**Chromosome transmission fidelity protein 18 homolog (Chtf18) in Mus musculus [Q8BIW9]**

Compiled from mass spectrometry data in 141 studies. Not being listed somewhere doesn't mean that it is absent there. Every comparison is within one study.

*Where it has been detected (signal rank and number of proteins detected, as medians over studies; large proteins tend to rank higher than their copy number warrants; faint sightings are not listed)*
• MIN6 cells — #1500 of 8300 (1 study)
• induced regulatory T cells — #1200 of 3800 (1 study)
• E0771 cells — #1600 of 6000 (1 study)
• spermatogonia — #1900 of 7300 (1 study)
• spermatocytes — #1900 of 7000 (1 study)
• B cells — #2100 of 7500 (1 study)
• CLU177 cells — #1600 of 4100 (1 study)
• CGR8 cells — #2000 of 6000 (1 study)
• muscle satellite cells — #1500 of 2700 (1 study)
• Th2 cells — #2400 of 7200 (2 studies, 2300 to 2500)
• neocortex — #2100 of 5100 (1 study)
• neural stem cells — #2300 of 6200 (2 studies, 1700 to 3000)
• bone marrow inflammatory monocytes — #2500 of 6700 (1 study)
• MEF cells — #2200 of 5100 (1 study)
• blood progenitor cells — #2900 of 8300 (1 study)
• activated splenocytes — #2300 of 5000 (1 study)
• lymph node T cells — #2700 of 7000 (1 study)
• B16-F10 cells — #2800 of 7400 (1 study)
• NIH-3T3 cells — #2700 of 6800 (3 studies, 2500 to 2800)
• mIMCD-3 cells — #2300 of 5100 (2 studies, 1900 to 2700)
• mini-oocytes — #2600 of 6000 (1 study)
• embryo — #2600 of 5700 (1 study)
• head — #2700 of 5800 (1 study)
• somites — #3100 of 7500 (1 study)
• anterior presomitic mesoderm — #3100 of 7500 (1 study)
• cytotoxic T cells — #2900 of 6600 (5 studies, 2700 to 3600)
• pluripotent stem cells — #3100 of 7000 (1 study)
• MH22a cells — #2900 of 6300 (1 study)
• MutuDC cells — #3000 of 6400 (1 study)
• posterior presomitic mesoderm — #3200 of 7400 (1 study)
• GT1-7 cells — #2300 of 3700 (1 study)
• muscle stem cells — #3200 of 6900 (1 study)
• CD8+ T cells — #3200 of 6800 (9 studies, middle half 3000 to 3600)
• round spermatids — #3200 of 7000 (1 study)
• LLC cells — #2900 of 5500 (1 study)
• T cells — #3200 of 6800 (2 studies)
• Hoxb8 progenitor cells — #2800 of 4800 (1 study)
• Pfa1 cells — #2600 of 4100 (1 study)
• retinal progenitor cells — #2800 of 4700 (1 study)
• embryonic fibroblasts — #3300 of 6400 (12 studies, middle half 2500 to 3800)
• CD4+ T cells — #3400 of 6600 (4 studies, 2700 to 4700)
• RAW264.7 cells — #3200 of 5700 (2 studies, 2500 to 3900)
• embryonic stem cells — #3000 of 5300 (18 studies, middle half 2700 to 3300)
• fibroblasts — #3300 of 6400 (2 studies, 1600 to 5100)
• AML cells — #3200 of 5600 (1 study)
• ML-1 cells — #3600 of 7000 (1 study)
• blastocyst — #3200 of 5200 (2 studies, 3100 to 3300)
• Ba/F3 cells — #3200 of 5300 (2 studies, 3200 to 3300)
• preCFU-E bone marrow progenitors — #3000 of 4400 (1 study)
• gastruloids — #3200 of 5000 (1 study)
• lung adenocarcinoma cells — #3300 of 5500 (1 study)
• J774A.1 cells — #3500 of 5900 (1 study)
• cancer-associated fibroblasts — #3400 of 5500 (1 study)
• γδT17 cells — #3600 of 6100 (1 study)
• C2C12 cells — #3900 of 7200 (1 study)
• embryo head — #4100 of 7400 (1 study)
• B16 cells — #3600 of 5600 (1 study)
• BV-2 cells — #4100 of 7100 (2 studies, 2600 to 5600)
• pancreatic cancer organoids — #3500 of 5100 (1 study)
• bone marrow-derived macrophages — #4400 of 8000 (2 studies, 3700 to 5000)
• thymus — #4400 of 7800 (3 studies, 2400 to 5300)
• spleen — #4600 of 8600 (3 studies, 3500 to 6000)
• Neuro-2a cells — #4200 of 7200 (2 studies, 3900 to 4600)
• hematopoietic progenitor cells — #4100 of 6600 (1 study)
• NSC-34 cells — #4100 of 6300 (1 study)
• primary myoblasts — #4100 of 6000 (1 study)
• femur — #4200 of 6200 (1 study)
• immortalized bone marrow-derived macrophages — #4300 of 6300 (1 study)
• IMG microglial cells — #4800 of 7700 (2 studies, 4200 to 5300)
• N9 microglia — #4300 of 6300 (1 study)
• forearm bone — #4400 of 6400 (1 study)
• activated B cells — #4900 of 7800 (2 studies, 4400 to 5500)
• Hepa 1-6 cells — #5000 of 7800 (1 study)
• hepatoma cells — #5400 of 8600 (1 study)
• testis — #5700 of 8900 (2 studies, 4900 to 6500)
• colon epithelial cells — #5400 of 7700 (1 study)
• ovary — #5500 of 7900 (1 study)

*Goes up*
• activated vs naive, in primary B cells from mouse lymph nodes: quantified only in Activated control (n=3)
• LPS and IL-4 (24 h) vs naive, in CD19+ B cells sorted from lymph nodes of adult C57BL/6 mice: 17x (n=3)
• T-cadherin siRNA vs control siRNA, in C2C12 mouse myotubes: 1.6x (n=4)
• CD3/CD28 stimulation for 48 h vs not stimulated, Foxk1 knockout, in CD8+ T cells from wild-type mice: 6.2x (n=4)
• wild-type C. rodentium-attached cells (6 dpi) vs uninfected, in EpCAM+ colonic epithelial cells sorted from distal colon of C57BL/6 mice: 1.5x (n=3)
• CRM12 C. rodentium-attached cells (6 dpi) vs uninfected, in EpCAM+ colonic epithelial cells sorted from distal colon of C57BL/6 mice: 1.5x (n=3)
• day 3 vs day 0 of reprogramming, CYLD-deficient, in mouse embryonic fibroblasts and early iPSC colonies during reprogramming with Yamanaka factors: 1.6x (n=3)
• epiblast-like cells (48 h differentiation) vs naive embryonic stem cells, both wild type, in epiblast-like cells differentiated for 48 h from mouse J1 embryonic stem cells vs naive mouse J1 embryonic stem cells cultured in 2i/LIF: 1.6x (n=3)
• Ndufs4 knockout vs non-targeting control, in allograft tumors of mouse melanoma cells grown in C57BL/6 mice: 1.4x (n=4)
• 4F mini-oocytes (day 21) vs in vivo fully grown oocytes, in oocyte-like cells (mini-oocytes) induced in culture from mouse embryonic stem cells vs fully grown oocytes collected from ovaries of mice: 2.4x (n=3)
• 8F mini-oocytes (day 21) vs in vivo fully grown oocytes, in oocyte-like cells (mini-oocytes) induced in culture from mouse embryonic stem cells vs fully grown oocytes collected from ovaries of mice: 1.9x (n=3)

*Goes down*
• Eif4a1 knockout vs wild type, in splenic B cells from Cd23-cre mice activated for 24 h on CD40L-expressing feeder cells with IL-4: 4x (n=3)
• Myc knockout vs control, in splenic follicular B cells from mice, sorted and activated in culture with anti-IgM and IL-4 for 24 h: 1.9x (n=3)
• rapamycin vs no rapamycin, both with anti-IgM + anti-CD40 + IL-4, in primary B cells from mouse lymph nodes, activated in culture: 11x (n=3)
• TLR9 ligand added vs none, in wild-type B cells stimulated with anti-IgM and anti-CD40, in splenic CD23+ B cells from mice, purified and stimulated in vitro: 1.3x (n=4)
• TLR9 ligand added vs none, in Rock1 knockout B cells stimulated with anti-IgM and anti-CD40, in splenic CD23+ B cells from mice, purified and stimulated in vitro: 1.4x (n=4)
• Compound 27 Elovl1 inhibitor (5 days) vs vehicle, in cytoplasmic fraction of bone marrow cells from INR leukemic mice co-cultured with bone marrow endothelial cells: 1.7x (n=3)
• C. rodentium-attached vs non-attached cells, wild-type infection at 6 dpi, in EpCAM+ colonic epithelial cells sorted from distal colon of C57BL/6 mice: 1.6x (n=3)
• Dscc1 knockout vs wild type, in heads of mouse embryos: 7.3x (n=2)
• 2iL to serum/LIF for 7 days vs 2iL, in mouse E14Tg2a embryonic stem cells: 1.6x (n=3)
• differentiated enterocyte-like state (Wnt inhibition with IWP-2) vs crypt-like state (Wnt stimulation with CHIR99021), in mini-gut organoids grown from mouse Lgr5+ intestinal stem cells in Matrigel: 3.1x (n=3)
• differentiated (Wnt inhibition, IWP-2) vs crypt-like (Wnt stimulation, CHIR99021), in mini-gut organoids grown in Matrigel from mouse Lgr5+ intestinal stem cells: 2.9x (n=3)
• ethanol vs untreated, in Bbs4 knockout cells, in mouse kidney medullary (KM) cells: quantified only in Bbs4 KO untreated (n=3)
• IgE and IL-4 vs untreated, in cultured primary mouse mast cells: 1.7x (n=4)
• IgE and IL-33 vs untreated, in cultured primary mouse mast cells: 1.9x (n=4)
• IL-4 and IL-33 vs untreated, in cultured primary mouse mast cells: 1.8x (n=4)
• IgE, IL-4 and IL-33 vs untreated, in cultured primary mouse mast cells: quantified only in untreated (n=4)
• osmotic stress (sucrose 450 mosm/L, 24 h) vs control medium, both mock transfected, in mouse embryonic fibroblast (MEF) cells: 1.6x (n=5)
• osmotic stress (sucrose 450 mosm/L, 24 h) vs control medium, both Bpgm knockdown, in mouse embryonic fibroblast (MEF) cells: 1.8x (n=5)
• E15.5 vs E14, in neocortex lysate of CD-1 mice: 1.9x (n=3)
• postnatal day 15 vs day 10, in oocytes isolated from mouse ovaries: 10x (n=6)
• ERK inhibitor (24 h) vs DMSO, in primary myoblasts isolated from mouse gastrocnemius muscle and expanded in culture: quantified only in DMSO control (n=3)
• LPS vs untreated, in ROSA control knockout cells, in RAW264.7-Dox-Cas9 mouse macrophage cells with Cas9 induced by doxycycline: 1.9x (n=3)
• zygotene vs leptotene spermatocytes, in sorted male germ cells from mouse testis: 1.9x (n=3)
• 4 weeks vs 1 week of age, in spleen of C57BL/6J mice: 1.8x (n=10)
• fluvastatin pre-treatment vs none, both LPS + IL-4 in normal medium, in splenic B cells from adult C57BL/6J mice: 1.7x (n=4)

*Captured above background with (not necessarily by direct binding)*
• MCM2-TurboID pull-down vs control, in streptavidin pull-downs of biotinylated proteins from S-phase synchronized mouse NIH3T3 cells: quantified only in MCM2 (n=2)
• POLE3-TurboID pull-down vs control, in streptavidin pull-downs of biotinylated proteins from S-phase synchronized mouse NIH3T3 cells: quantified only in POLE3 (n=2)
• POLE4-TurboID pull-down vs control, in streptavidin pull-downs of biotinylated proteins from S-phase synchronized mouse NIH3T3 cells: quantified only in POLE4 (n=2)

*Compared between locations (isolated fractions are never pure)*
• thymus vs spleen, in Mus musculus: quantified only in thymus (n=3)

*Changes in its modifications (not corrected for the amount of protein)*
• S156 phosphorylation (Q8BIW9): EPO vs untreated, wild-type JAK2, in mouse Ba/F3 pro-B cells expressing JAK2: 2.1x higher (n=4)
• S156 phosphorylation (Q8BIW9): ruxolitinib and EPO vs EPO alone, wild-type JAK2, in mouse Ba/F3 pro-B cells expressing JAK2: 2.6x lower (n=4)
• S70 phosphorylation (Q8BIW9): Fgfr2 lacking exon 18 fused to Bicc1 vs full-length Fgfr2 fused to Bicc1, in mouse NMuMG mammary epithelial cells stably expressing the indicated construct: 1.6x lower (n=3)
• S90 phosphorylation (Q8BIW9): JAK2 V617F vs wild-type JAK2, both untreated, in mouse Ba/F3 pro-B cells expressing JAK2: quantified only in WT untreated (n=4)
• S90 phosphorylation (Q8BIW9): EPO vs untreated, wild-type JAK2, in mouse Ba/F3 pro-B cells expressing JAK2: 1.6x higher (n=4)
• S91 phosphorylation (Q8BIW9): EPO vs untreated, wild-type JAK2, in mouse Ba/F3 pro-B cells expressing JAK2: 1.7x higher (n=4)
• S91 phosphorylation (Q8BIW9): ruxolitinib and EPO vs EPO alone, wild-type JAK2, in mouse Ba/F3 pro-B cells expressing JAK2: 1.9x lower (n=4)
• S91 phosphorylation (Q8BIW9): day 3 vs day 1 after plating, Erk1 R84H, in mouse NIH3T3 cell clones stably expressing human Erk1: 8.4x lower (n=3)
• S91 phosphorylation (Q8BIW9): BVD-523 vs no inhibitor, wild-type Erk1, day 3, in mouse NIH3T3 cell clones stably expressing human Erk1: 4.1x lower (n=3)
• S91 phosphorylation (Q8BIW9): BVD-523 vs no inhibitor, Erk1 R84S, day 3, in mouse NIH3T3 cell clones stably expressing human Erk1: 5.8x lower (n=3)
• T43 phosphorylation (Q8BIW9): JAK2 V617F vs wild-type JAK2, both untreated, in mouse Ba/F3 pro-B cells expressing JAK2: 2.5x higher (n=4)